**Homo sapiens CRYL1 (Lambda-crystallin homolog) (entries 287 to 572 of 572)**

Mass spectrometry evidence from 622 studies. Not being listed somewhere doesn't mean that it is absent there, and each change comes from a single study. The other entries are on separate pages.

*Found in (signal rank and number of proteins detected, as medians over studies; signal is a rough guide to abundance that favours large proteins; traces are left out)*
KM12L4a cells [#3000 of 5600 (1 study)]
SK-OV-3 cells [#2800 of 4900 (1 study)]
A-498 cells [#3400 of 7400 (1 study)]
brain microvascular endothelial cells [#2900 of 5100 (4 studies, 2300 to 3700)]
bile duct [#2700 of 4600 (1 study)]
lung microvascular endothelial cells [#2800 of 4600 (1 study)]
iPSC-derived astrocytes [#3400 of 6900 (2 studies, 2800 to 4100)]
HBEC3-KT cells [#2800 of 4600 (1 study)]
NCI-H2030 cells [#3700 of 7900 (1 study)]
epidermis of skin equivalent [#2500 of 3700 (1 study)]
vertebra bone marrow [#3100 of 5400 (1 study)]
neural progenitor cells [#3200 of 5700 (1 study)]
BT-474 cells [#3800 of 8000 (2 studies, 2700 to 4800)]
LS174T cells [#2900 of 4700 (2 studies, 2300 to 3600)]
coronary artery smooth muscle cells [#2700 of 4000 (1 study)]
RKO cells [#3500 of 6600 (4 studies, 2600 to 4600)]
OVCAR-3 cells [#3700 of 7300 (1 study)]
A549 cells [#3900 of 8200 (5 studies, 2400 to 6100)]
iPSC-derived endothelial cells [#3500 of 6700 (1 study)]
aortic smooth muscle cells [#3100 of 5300 (1 study)]
NCI-H660 cells [#4200 of 9500 (1 study)]
telencephalic organoids [#3300 of 5900 (1 study)]
BJ-5ta cells [#3500 of 6400 (1 study)]
skin fibroblasts [#3800 of 7300 (2 studies, 2900 to 4700)]
T47D cells [#3200 of 5300 (2 studies, 2500 to 4000)]
MFM223 and MDA-MB-231 cells [#3700 of 6900 (1 study)]
bronchial epithelial cells (Homo sapiens with Severe acute respiratory syndrome coronavirus 2) [#3300 of 5400 (1 study)]
glioma stem cells [#4100 of 8500 (2 studies, 3300 to 4900)]
22Rv1 cells [#3500 of 6300 (2 studies, 2900 to 4200)]
induced hepatocytes [#3400 of 5900 (1 study)]
double-positive cells [#3400 of 5800 (1 study)]
Capan-2 cells [#3200 of 4900 (1 study)]
A375 cells [#4200 of 8600 (2 studies, 2400 to 5900)]
bronchial epithelial cells [#3400 of 5500 (1 study)]
HCT116 cells [#4000 of 7900 (8 studies, middle half 3800 to 5000)]
MIA PaCa-2 cells [#3700 of 6500 (4 studies, 2800 to 4700)]
T cells [#3300 of 5100 (3 studies, 1400 to 3500)]
HFFF2 cells [#3700 of 6700 (1 study)]
BT-20 cells [#3500 of 6000 (2 studies, 2500 to 4600)]
DLD-1 cells [#4000 of 7800 (4 studies, 1700 to 5600)]
myotubes [#3200 of 4800 (1 study)]
HLE-B3 cells [#3200 of 4600 (1 study)]
MDA-MB-231 cells [#4500 of 9300 (5 studies, 4100 to 5700)]
bronchial epithelial cells (Homo sapiens with Severe acute respiratory syndrome-related coronavirus) [#3400 of 5400 (1 study)]
U937 cells [#3600 of 5800 (2 studies, 2700 to 4500)]
fibroblasts (Homo sapiens with Murine respirovirus) [#4100 of 7300 (1 study)]
gastric cancer cell lines [#4100 of 7500 (1 study)]
fibroblasts [#4100 of 7300 (1 study)]
iPSC-derived neuronal cells [#4200 of 7600 (1 study)]
OVSAHO cells [#3400 of 5000 (1 study)]
ME-1 cells [#3700 of 5800 (1 study)]
cancer-associated fibroblasts [#4000 of 6700 (2 studies)]
neurons [#3700 of 5800 (1 study)]
A431 cells [#4400 of 7900 (1 study)]
embryonic stem cells [#4500 of 8100 (2 studies, 3900 to 5000)]
H460 cells [#4100 of 6500 (1 study)]
bone marrow plasma cells [#3900 of 5900 (1 study)]
TEX cells [#4100 of 6800 (1 study)]
HFFF-TERT fibroblasts (Homo sapiens with Human betaherpesvirus 5) [#4500 of 7800 (1 study)]
KM12 cells [#4200 of 6700 (1 study)]
SNU-423 cells [#4200 of 6600 (1 study)]
PL-21 cells [#3900 of 5700 (1 study)]
THP-1 macrophages (Homo sapiens with Vaccinia virus) [#4400 of 7200 (1 study)]
Hep3B2.1-7 cells [#4200 of 6600 (1 study)]
MOLT-4 cells [#4100 of 6100 (1 study)]
cancer cell lines [#4300 of 6600 (1 study)]
MEL202 R625G-DEG cells [#4700 of 7900 (1 study)]
WM239A cells [#4400 of 7200 (1 study)]
foreskin fibroblasts [#5000 of 9000 (1 study)]
HFFF2 cells (Homo sapiens with Human betaherpesvirus 5) [#4400 of 6800 (1 study)]
colon cancer cells [#4200 of 6100 (1 study)]
Merkel cell carcinoma xenograft tumor (Homo sapiens with Mus musculus) [#5500 of 11000 (1 study)]
SW480 cells [#4900 of 8500 (3 studies, 4800 to 5300)]
head and neck squamous cell carcinoma tumor [#5200 of 9200 (1 study)]
SK-N-BE(2) cells [#4700 of 7600 (1 study)]
mammary xenograft tumor (Homo sapiens with Mus musculus) [#4900 of 8100 (1 study)]
SH-SY5Y cells [#5000 of 8400 (1 study)]
LM2 cells [#4600 of 7100 (1 study)]
LX-2 cells [#4600 of 7300 (2 studies, 4600 to 4700)]
Calu-3 cells (Homo sapiens with Severe acute respiratory syndrome coronavirus 2) [#4700 of 7400 (1 study)]
HMy2.C1R cells [#4800 of 7700 (1 study)]
HAP1 cells [#5000 of 8600 (3 studies, 1200 to 5300)]
ARPE-19 cells [#5000 of 8300 (1 study)]
GAMG cells [#4800 of 7400 (1 study)]
MCF10A cells [#5100 of 8400 (2 studies, 5000 to 5200)]
H441 cells [#5000 of 7700 (2 studies, 4700 to 5300)]
PANC-1 cells [#5400 of 8600 (1 study)]
cholangiocytes [#5100 of 7500 (1 study)]
HT-29 cells [#5700 of 9100 (3 studies, 2600 to 6100)]
MM.1S cells [#5400 of 8300 (1 study)]
HEK293 cells [#6000 of 10000 (2 studies, 5800 to 6300)]
TT cells [#5600 of 8100 (1 study)]
iPSC-derived cardiomyocytes [#6500 of 11000 (1 study)]
prostate cancer cells [#6100 of 9600 (1 study)]
lymphoma cell lines [#6000 of 9100 (1 study)]
IMR-90 cells [#6000 of 8800 (1 study)]
lentoid bodies [#6000 of 8700 (1 study)]
T-REx-293 cells [#6100 of 8900 (1 study)]
embryoid bodies [#6200 of 9000 (1 study)]
MDA-MB-468 cells [#7300 of 11000 (1 study)]
Huh7 cells [#7600 of 11000 (1 study)]

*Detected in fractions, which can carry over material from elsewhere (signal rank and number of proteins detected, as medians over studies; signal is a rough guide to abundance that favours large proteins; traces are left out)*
retina, lysis buffer extract [#200 of 4400 (1 study)]
liver, S9 fraction [#200 of 850 (1 study)]
liver, RIPA-soluble fraction [#320 of 2200 (1 study)]
seminal plasma, extracellular vesicles [#350 of 2200 (1 study)]
urine, extracellular vesicles [#370 of 2200 (4 studies, 260 to 640)]
retina, RIPA buffer extract [#540 of 4600 (1 study)]
brain, total lysate [#270 of 1100 (1 study)]
white matter, extracellular vesicles [#510 of 3500 (1 study)]
amniotic fluid, extracellular vesicles [#600 of 4100 (2 studies, 460 to 740)]
frontal cortex, high-speed pellet [#310 of 1100 (1 study)]
kidney tubulointerstitium, extracellular matrix-enriched fraction [#400 of 1500 (1 study)]
spinal cord, synaptoneurosomes [#770 of 5500 (1 study)]
LNCaP cells, extracellular vesicles [#690 of 3800 (1 study)]
liver, low-speed pellet [#720 of 3600 (1 study)]
breast adipose tissue, extracellular vesicles [#590 of 2300 (1 study)]
glomerulus, cellular fraction [#610 of 2300 (1 study)]
hippocampus, lysis buffer extract [#860 of 4300 (1 study)]
brain white matter, myelin [#890 of 4600 (1 study)]
angular gyrus, sarkosyl-insoluble fraction [#1200 of 7500 (1 study)]
liver, microsomes [#1000 of 3800 (1 study)]
cerebral cortex, synaptoneurosomes [#1500 of 5400 (1 study)]
LS1034 cells, culture medium [#1700 of 5700 (1 study)]

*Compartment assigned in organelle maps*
cytosol [SGBS adipocytes, SGBS preadipocytes]

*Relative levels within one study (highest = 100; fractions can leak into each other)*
large intestine cancer cell lines 100, stomach cancer cell lines 63, kidney cancer cell lines 62, prostate cancer cell lines 62, down to autonomic ganglia cancer cell lines 22
LCC2 cells 100, MCF7 cells 82, HCC1569 cells 48, HCC1954 cells 42, down to BT-549 cells 29
HCC1419 cells 100, MCF7 cells 52, T47D cells 51, HCC1143 cells 48, down to SUM149PT cells 28
embryoid bodies 100, foreskin fibroblasts 85, embryonic stem cells 44
SK-MEL-1 cells 100, A375 cells 89, SH-4 cells 78, SK-MEL-3 cells 58, down to RPMI-7951 cells 22
COG-LL-394h cells 100, TMD5 cells 57, COG-LL-355h cells 56, KARPAS-45 cells 50, down to MN-60 cells 15
HUVEC 100, iPSC-derived endothelial cells 26
stromal vascular fraction 100, white adipose tissue 65, adipocytes 43
HepG2 cells 100, HuH-1 cells 43, SNU-387 cells 17, Hep3B cells 15, down to PLC/PRF/5 cells 2
MCF7 cells 100, SK-MEL-2 cells 66, Jurkat cells 64, NCI-H2030 cells 56, down to LPS141 cells 31
AsPC-1 cells 100, SW1990 cells 81, MIA PaCa-2 cells 65, Panc 10.05 cells 11, down to PANC-1 cells 7
HepG2 cells 100, LNCaP cells 34, Jurkat cells 18, RKO cells 11, down to HEK293 cells 1
HepG2 cells 100, HuH-1 cells 43, SNU-387 cells 17, Hep3B cells 15, down to PH5CH-LTm cells 1
terminal ileum 100, proximal colon 35, distal colon 24

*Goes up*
22Rv1 prostate cancer cells vs benign RWPE-1 cells, both in MEM [human 22Rv1 prostate cancer cells vs human RWPE-1 benign prostate epithelial cells]: 2.9-fold (n=3)
TGS1 knockdown vs control shRNA [human acute myeloid leukaemia cells]: 1.6-fold (n=3)
Crohn's disease affected area vs non-affected area [ascending colon biopsies from pediatric patients]: 4.3-fold (n=32)
c9+FTLD-TDP vs healthy control [brain tissue from human donors]: 1.7-fold (n=10)
hESC-macrophage engraftment vs no macrophages, day 3 [engineered cardiac microtissues from human embryonic stem cell-derived cardiomyocytes and fibroblasts]: 1.8-fold (n=7)
tazemetostat vs DMSO, wild-type HIV-1 infection [human CD4+ T cells infected in vitro with wild-type HIV-1]: 1.6-fold (n=6)
day 70 vs day 0 of differentiation [human cerebral organoids derived from stem cells]: 1.7-fold (n=4)
day 120 vs day 0 of differentiation [human cerebral organoids derived from stem cells]: 2.4-fold (n=4)
subarachnoid hemorrhage vs control [cerebrospinal fluid from human patients]: 1.6-fold (n=4)
differentiated cells vs stem cells [differentiated epithelial cells of human colon organoids grown in vitro vs stem cells of human colon organoids grown in vitro]: 2.1-fold (n=3)
cortical organoids (IDMA medium) vs undifferentiated iPSCs [10-week cortical organoids differentiated from human induced pluripotent stem cells vs human induced pluripotent stem cells (UCLiOO017-A-1 line)]: quantified only in IDMA organoid (n=3)
cortical organoids (BrainPhys medium) vs undifferentiated iPSCs [10-week cortical organoids differentiated from human induced pluripotent stem cells vs human induced pluripotent stem cells (UCLiOO017-A-1 line)]: quantified only in BrainPhys organoid (n=3)
30 days of differentiation vs undifferentiated stem cells [human neocortex-derived neuroepithelial stem cell cultures]: 7.9-fold (n=3)
60 days of differentiation vs undifferentiated stem cells [human neocortex-derived neuroepithelial stem cell cultures]: 12-fold (n=3)
90 days of differentiation vs undifferentiated stem cells [human neocortex-derived neuroepithelial stem cell cultures]: 21-fold (n=3)
120 days of differentiation vs undifferentiated stem cells [human neocortex-derived neuroepithelial stem cell cultures]: 13-fold (n=2)
embryoid body differentiation vs undifferentiated stem cells [embryoid bodies differentiated from human H9 embryonic stem cells vs human H9 embryonic stem cells]: 1.9-fold (n=3)
embryoid body differentiation vs undifferentiated stem cells [embryoid bodies differentiated from human HS980 embryonic stem cells vs human HS980 embryonic stem cells]: 2.2-fold (n=3)
5 µM FRB44 vs untreated [patient-derived GNS166 glioma stem cells cultured as adherent neural stem cell cultures]: 1.9-fold (n=4)
5 µM FRB56 vs untreated [patient-derived GNS166 glioma stem cells cultured as adherent neural stem cell cultures]: 1.8-fold (n=4)
gefitinib-resistant HCC827/GR vs parental HCC827 [human HCC827 lung adenocarcinoma cells]: 5.6-fold (n=3)
MFN2 knockout vs wild type [human HEK293 cells]: 1.5-fold (n=5)
doxycycline-induced SPG7 E409Q vs uninduced (DMSO) [human HEK cells with inducible His-tagged SPG7]: 1.6-fold (n=5)
chronic heat stress 39 °C for 4 days vs 37 °C, Hsp90α knockout [human HEK293T cells]: 1.7-fold (n=3)
chronic heat stress 39 °C for 1 day vs 37 °C, Hsp90β knockout [human HEK293T cells]: 1.8-fold (n=3)
chronic heat stress 39 °C for 4 days vs 37 °C, Hsp90β knockout [human HEK293T cells]: 2.1-fold (n=3)
PHD2 and GSTP1 double knockout vs control [human HT29 colorectal cancer cells]: 2.1-fold (n=3)
replicative senescent vs proliferative, both ATP-supplemented [NP-40-insoluble fraction of human IMR90 lung fibroblasts]: 1.6-fold (n=4)
replicative senescent vs proliferative [NP-40-soluble fraction of human IMR90 lung fibroblasts]: 2-fold (n=4)
replicative senescence vs proliferative cells [human IMR90 lung fibroblasts]: 1.8-fold (n=4)
Ngn2-induced neurons (18 days) vs hiPSCs [human hiPSC-derived Ngn2-induced neurons vs human hiPSCs]: quantified only in iN neurons (n=2)
day 1 vs day 0 of neuronal differentiation [H9 human embryonic stem cells differentiating into induced neurons by NGN2 induction]: 2-fold (n=2)
day 2 vs day 0 of neuronal differentiation [H9 human embryonic stem cells differentiating into induced neurons by NGN2 induction]: 2.2-fold (n=2)
day 4 vs day 0 of neuronal differentiation [H9 human embryonic stem cells differentiating into induced neurons by NGN2 induction]: 3.6-fold (n=2)
day 6 vs day 0 of neuronal differentiation [H9 human embryonic stem cells differentiating into induced neurons by NGN2 induction]: 5-fold (n=2); this study has 3 more such comparisons
day 17 of differentiation vs day 0 [human induced pluripotent stem cells differentiated into keratinocytes in culture]: 2.9-fold (n=5)
day 13 of differentiation vs day 0 iPSCs [human Ff-I01 iPSCs differentiated into hepatocyte-like cells in 2D culture]: 2.1-fold (n=3)
day 17 of differentiation vs day 0 iPSCs [human Ff-I01 iPSCs differentiated into hepatocyte-like cells in 2D culture]: 3.5-fold (n=2)
day 21 of differentiation vs day 0 iPSCs [human Ff-I01 iPSCs differentiated into hepatocyte-like cells in 2D culture]: 10-fold (n=3)
basal-out suspension culture vs Matrigel culture, both in differentiation medium for 6 days [human jejunal enteroids derived from adult stem cells]: 3.8-fold (n=4)
apical-out suspension culture vs Matrigel culture, both in differentiation medium for 6 days [human jejunal enteroids derived from adult stem cells]: 4.8-fold (n=4)
hepatocellular carcinoma vs intrahepatic cholangiocarcinoma on normal liver [fresh-frozen tumour tissue from patients with liver or bile duct cancers]: 6.7-fold (n=6)
LNCaP prostate cancer cells vs benign RWPE-1 cells, both in MEM [human LNCaP prostate cancer cells vs human RWPE-1 benign prostate epithelial cells]: 9.7-fold (n=3)
co-culture with neural progenitor cells vs spheroids alone [human MCF-7 breast cancer cells FACS-sorted from 3D spheroids]: 1.7-fold (n=4)
tamoxifen-resistant (TAMR) vs parental, both serum-starved and unstimulated [human MCF7 breast cancer cells]: 2.9-fold (n=3)
long-term estrogen-deprived (LTED) cells in their own estrogen-free medium vs parental cells in normal medium [human MCF7 breast cancer cells]: 2-fold (n=3)
tamoxifen-resistant (TAMR) cells with 4-hydroxytamoxifen vs parental cells in normal medium [human MCF7 breast cancer cells]: 3.4-fold (n=3)
long-term estrogen deprivation vs parental regular medium [human MCF7 breast cancer cells]: 2-fold (n=3)
palbociclib (7 days) vs DMSO, in serum-containing medium [human MDA-MB-231 breast cancer cells]: 1.4-fold (n=2)
palbociclib (7 days) vs DMSO, serum-free medium for the last 24 h [human MDA-MB-231 breast cancer cells]: 1.5-fold (n=3)
M2a (M-CSF, then IL-4 and IL-13) vs M1 (GM-CSF, then LPS and IFN-γ) [primary human monocyte-derived macrophages differentiated in vitro from blood CD14+ monocytes]: 6.2-fold (n=4)
M2c (M-CSF, then IL-10) vs M1 (GM-CSF, then LPS and IFN-γ) [primary human monocyte-derived macrophages differentiated in vitro from blood CD14+ monocytes]: 10-fold (n=4)
ALKAL2 with lorlatinib vs ALKAL2 alone, 24 h [human NB1 neuroblastoma cells]: 1.3-fold (n=2)
IFN-γ (48 h) vs no IFN-γ, both with negative control siRNA [human NCI-H1944 lung adenocarcinoma cells]: 1.5-fold (n=3)
day 120 vs day 40 in hSYN1::dTomato+ neurons [hSYN1::dTomato-positive cells FACS-sorted from telencephalic organoids grown from human H9 dual reporter stem cells]: 1.8-fold (n=3)
DOT1L inhibitor plus EZH2 inhibitor vs DMSO [human OCI-Ly18 diffuse large B cell lymphoma cells]: 2.4-fold (n=4)
RMC-7977 (168 h) vs DMSO [human PANC-1 pancreatic cancer cells]: 3.4-fold (n=3)
day 59 duct-like organoids vs day 13 pancreatic progenitors [pancreatic cells differentiated in vitro from human embryonic stem cell line HUES8]: 3.2-fold (n=3)
PC3 prostate cancer cells vs benign RWPE-1 cells, both in MEM [human PC3 prostate cancer cells vs human RWPE-1 benign prostate epithelial cells]: 7.6-fold (n=3)
castration-resistant LNCaP-AI vs hormone-naive LNCaP tumours [orthotopic tumours from human LNCaP prostate cancer cells grown in the prostate of male nude mice]: 5.1-fold (n=3)
day 3 vs day 0 of neuronal induction, 2D culture [human ReNcell neural stem cells differentiated into neurons]: 2.2-fold (n=2)
day 8 vs day 0 of neuronal induction, 2D culture [human ReNcell neural stem cells differentiated into neurons]: 4.1-fold (n=2)
day 18 vs day 0 of neuronal induction, 2D culture [human ReNcell neural stem cells differentiated into neurons]: 5.1-fold (n=2)
day 3 vs day 0 of neuronal induction, 3D culture [human ReNcell neural stem cells differentiated into neurons]: 2-fold (n=2); this study has 2 more such comparisons
CTCF degradation by IAA (48 h) vs untreated [human SEM B-cell acute lymphoblastic leukemia cells carrying an auxin-inducible degron on CTCF]: 1.6-fold (n=3)
differentiation for 10 days vs undifferentiated, wild type [human SH-SY5Y neuroblastoma cells]: 2.1-fold (n=3)
EZH2 inhibitor vs DMSO [human SU-DHL-6 diffuse large B cell lymphoma cells]: 1.8-fold (n=4)
DOT1L inhibitor plus EZH2 inhibitor vs DMSO [human SU-DHL-6 diffuse large B cell lymphoma cells]: 2-fold (n=4)
hypoxia vs normoxia, both at pH 6.4 [human SW1222 colorectal cancer cells]: 1.8-fold (n=3)
acidic pH 6.4 vs pH 7.4, both in hypoxia [human SW1222 colorectal cancer cells]: 1.8-fold (n=3)
semantic dementia vs non-demented controls [laser-microdissected grey matter of temporal cortex from human post-mortem brain]: 2.4-fold (n=22)
early-onset Alzheimer's disease vs age-matched cognitively unimpaired younger controls [post-mortem middle temporal lobe grey matter from human donors]: 1.8-fold (n=11)
PMA-differentiated M0 macrophages vs undifferentiated THP-1 monocytes [PMA-differentiated human THP-1 macrophages vs human THP-1 cells]: 2.8-fold (n=3)

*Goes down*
riboflavin-deficient vs 1 µM riboflavin medium, 144 h [human A375 melanoma cells]: 1.7-fold (n=5)
adrenocortical tumour vs normal adrenal tissue [adrenal gland tissue from children]: 2.1-fold (n=32)
term vs second trimester gestation [extracellular vesicles isolated from human amniotic fluid]: 4.5-fold (n=6)
ulcerative colitis affected area vs control [ascending colon biopsies from pediatric patients]: 2.9-fold (n=30)
EBV infection (2 days) vs uninfected [primary B cells isolated from human peripheral blood and cultured]: 2-fold (n=3)
EBV infection (4 days) vs uninfected [primary B cells isolated from human peripheral blood and cultured]: 4.4-fold (n=3)
EBV infection (7 days) vs uninfected [primary B cells isolated from human peripheral blood and cultured]: 4.6-fold (n=3)
EBV infection (14 days) vs uninfected [primary B cells isolated from human peripheral blood and cultured]: 3.4-fold (n=3)
EBV infection (28 days) vs uninfected [primary B cells isolated from human peripheral blood and cultured]: 2.1-fold (n=3)
triple-negative breast tumor vs matched adjacent non-tumor tissue [surgically resected breast tissue from patients with triple-negative breast cancer]: 1.6-fold (n=9)
ancestral SARS-CoV-2 (7 days) vs UV-inactivated ancestral virus [human Calu-3 lung adenocarcinoma cells]: 1.5-fold (n=3)
ancestral SARS-CoV-2 (7 days) vs not infected [human Calu-3 lung adenocarcinoma cells]: 1.4-fold (n=3)
alpha variant SARS-CoV-2 (7 days) vs not infected [human Calu-3 lung adenocarcinoma cells]: 1.5-fold (n=3)
96 h after BCR stimulation vs before stimulation [primary chronic lymphocytic leukemia B cells from peripheral blood of patients, cultured ex vivo]: 1.8-fold (n=6)
interferon gamma (600 ng/ml, 48 h) vs DMSO vehicle control [colorectal cancer patient-derived organoid cells expanded in culture]: 1.5-fold (n=3)
1% O2 vs 20% O2 for 7 days [primary human coronary artery endothelial cells cultured for 7 days]: 1.5-fold (n=5)
FBL knockdown vs scrambled control, 48 h [cultured human cells]: 1.4-fold (n=3)
FBL knockdown vs scrambled control, 96 h [cultured human cells]: 1.6-fold (n=3)
neoplastic parenchyma vs histologically healthy acinar parenchyma [microdissected parenchymal regions of pancreas from pancreatic ductal adenocarcinoma patients]: 1.7-fold (n=9)
invasive carcinoma vs FOXJ1-negative epithelium [laser-microdissected epithelial cells from human fallopian tube lesions and high-grade serous carcinoma]: 3.5-fold (n=6)
TGFB1 (10 ng/mL, 48 h) vs untreated [human HCCLM3 hepatocellular carcinoma cells]: 2.1-fold (n=3)
hypoxia (1% O2, 1 week) vs normoxia (21% O2) [human HEK293 wild-type cells]: quantified only in Normoxia (n=3)
PNPLA3-I148M vs wild-type PNPLA3 [human Hep3B hepatoma cells with endogenous PNPLA3 (HiBiT-tagged)]: 1.5-fold (n=8)
high-dose deoxynivalenol vs DMSO vehicle [differentiated human HepaRG hepatocyte-like cells]: 1.6-fold (n=4)
PRMT6 knockout vs none, both in JMJD5 knockout cells [human HepG2 cells]: 1.6-fold (n=3)
HCMV infection (72 h) vs mock, in wild-type cells [human HFF-1 foreskin fibroblasts]: 1.5-fold (n=4)
iPSC 201B7 vs parental dermal fibroblasts [human induced pluripotent stem cells 201B7 vs human dermal fibroblasts HDF1388 in culture]: 130-fold (n=3)
aneurysm tissue without thrombus vs control aorta [infrarenal abdominal aorta tissue from human adults]: 1.6-fold (n=5)
day 4 of differentiation vs day 0 iPSCs [human Ff-I01 iPSCs differentiated into hepatocyte-like cells in 2D culture]: 2.8-fold (n=2)
chromophobe renal cell carcinoma tumour vs adjacent healthy kidney tissue [adjacent non-tumour kidney tissue from patients with chromophobe renal cell carcinoma]: 6.3-fold (n=10)
polyomavirus BK nephropathy vs stable graft function control [formalin-fixed paraffin-embedded kidney transplant biopsies from patients]: 4.7-fold (n=5, technical repeats)
100 nM CG-428 (2 h) vs DMSO [human KM-12 colorectal cancer cells]: 1.6-fold (n=3)
hepatocellular carcinoma tumor vs adjacent non-tumor tissue [liver tissue from patients with hepatocellular carcinoma]: 3.5-fold (n=124)
hepatocellular carcinoma tumor vs matched adjacent non-tumor tissue [liver tissue of hepatocellular carcinoma patients]: 3.3-fold (n=8)
lymphocyte-rich hepatocellular carcinoma vs adjacent normal tissue [formalin-fixed paraffin-embedded liver tissue from patients with hepatocellular carcinoma]: 2.2-fold (n=13)
hepatocellular carcinoma tumor vs adjacent non-tumorous liver [immune cell-depleted cell pellets (tumor, hepatocyte and stromal cells) from liver tissue of patients with hepatocellular carcinoma]: 4.1-fold (n=29)
severe alcohol-related hepatitis vs healthy liver [RIPA-soluble protein fraction of human liver tissue]: 2.1-fold (n=11)
alcohol-related cirrhosis vs healthy liver [RIPA-soluble protein fraction of human liver tissue]: 1.7-fold (n=11)
large cell neuroendocrine carcinoma vs adenocarcinoma [early-stage non-small cell lung cancer tumours]: 1.3-fold (n=10)
M1 polarization (LPS + IFN-gamma) vs M2 polarization (IL-4 + IL-13) [in vitro polarized macrophages derived from blood monocytes of healthy donors]: 3.1-fold (n=3)
IGF1 supplementation vs none, day 5 of differentiation [primary human myotubes differentiated in culture from skeletal muscle myoblasts in serum-free medium]: 1.7-fold (n=4)
IGF1 supplementation vs none, day 10 of differentiation [primary human myotubes differentiated in culture from skeletal muscle myoblasts in serum-free medium]: 1.6-fold (n=4)
day 10 vs day 1 of differentiation, with IGF1 [primary human myotubes differentiated in culture from skeletal muscle myoblasts in serum-free medium]: 1.7-fold (n=4)
acinar cell carcinoma vs normal [formalin-fixed paraffin-embedded pancreas tissue from people]: 1.7-fold (n=9)
pancreatoblastoma vs normal [formalin-fixed paraffin-embedded pancreas tissue from people]: 2.1-fold (n=9)
pancreatic ductal adenocarcinoma vs normal [formalin-fixed paraffin-embedded pancreas tissue from people]: 1.6-fold (n=9)
signet ring carcinoma cells vs non-cancerous epithelial cells [laser-microdissected cells from formalin-fixed prostate tissue of a patient with signet ring cell carcinoma]: 1.5-fold (n=3)
JNJ-64619178 plus indisulam (96 h) vs DMSO [human PSN1 pancreatic cancer cells]: 1.7-fold (n=8)
48 h after enzymatic dissociation vs undissociated monolayer [human induced pluripotent stem cell-derived retinal pigment epithelium monolayers]: 1.6-fold (n=3)
periprosthetic joint infection vs non-infectious arthroplasty failure [sonicate fluid from arthroplasty components removed at revision surgery from people]: 1.9-fold (n=24)
type B3 thymoma vs type A thymoma [human thymus tissue]: 2.8-fold (n=5)
temozolomide for 21 days vs untreated [human U251 glioblastoma cells under continuous temozolomide treatment]: 2.1-fold (n=5)
32 °C vs 37 °C in CPSF6 knockdown cells [human U-2 OS osteosarcoma cells]: quantified only in CPSF6 KD 37 °C (n=4)
TBXT-inhibiting DARPin D4 vs control DARPin E3_5, both with non-targeting sgRNA [human UM-Chor1 chordoma cells expressing Cas9]: 1.5-fold (n=3)
CKD stage 5 vs healthy controls [urine of adult people]: 5.3-fold (n=6)
reconditioning with whole blood vs decellularized [tissue-engineered human veins]: 1.4-fold (n=15)

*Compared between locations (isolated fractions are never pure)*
primary adipocytes vs stromal vascular fraction [Homo sapiens]: 2.1-fold lower (n=7)
density fraction 4 (endo-lysosomal-enriched EVs) vs fraction 1 (plasma membrane-enriched EVs) [extracellular vesicles isolated by density gradient from postmortem brain tissue of individuals with Alzheimer's disease]: 1.7-fold lower (n=8)
density fraction 8 vs fraction 1 [extracellular vesicles isolated by density gradient from postmortem brain tissue of individuals with Alzheimer's disease]: 2-fold lower (n=5)
immune-enriched vs tumor-enriched cellular neighborhood [archival FFPE triple-negative breast cancer tissue, laser-microdissected cellular neighborhoods]: quantified only in immune-enriched (n=4)
nucleus vs cytosol, resting cells [Homo sapiens CD4+ T cells]: 4.2-fold lower (n=3)
membrane/organelle fraction vs cytosol, resting cells [Homo sapiens CD4+ T cells]: 3.4-fold lower (n=3)
isolated cerebral vessels vs bulk cortical tissue [cortical brain tissue of healthy adult humans]: 10-fold lower (n=4)
foreskin fibroblasts vs H9 embryonic stem cells [Homo sapiens]: 3.6-fold higher (n=3)
foreskin fibroblasts vs HS980 embryonic stem cells [Homo sapiens]: 1.9-fold higher (n=3)
immortalized HCMEC/D3 cells vs primary HBMVEC [Homo sapiens]: 3.8-fold lower (n=3)
CD44-negative GLAST-negative oligodendrocyte-like cells vs CD44-positive GLAST-positive astrocyte-like cells [sorted cells of the IDH1-mutant astrocytoma-derived line LGG275 after growth factor withdrawal]: 1.9-fold lower (n=3)
liver sinusoidal endothelial cells vs hepatocytes [Homo sapiens]: 34-fold lower (n=3)
hSYN1::dTomato+ neurons vs SOX2::EGFP+ progenitors at day 40 [Homo sapiens]: 1.5-fold lower (n=3)
hSYN1::dTomato+ neurons vs SOX2::EGFP+ progenitors at day 60 [Homo sapiens]: 1.8-fold lower (n=3)
hSYN1::dTomato+ neurons vs SOX2::EGFP+ progenitors at day 90 [Homo sapiens]: 1.8-fold lower (n=3)
hSYN1::dTomato+ neurons vs SOX2::EGFP+ progenitors at day 120 [Homo sapiens]: 1.4-fold lower (n=3)
stroma vs tumor epithelium [Homo sapiens]: 1.6-fold higher (n=15)
fibroblast-like synoviocytes vs mesenchymal stromal cells [Homo sapiens]: 5.3-fold higher (n=5)
white matter vs cortex in control brain [laser-microdissected formalin-fixed post-mortem human brain tissue]: 3.7-fold higher (n=3)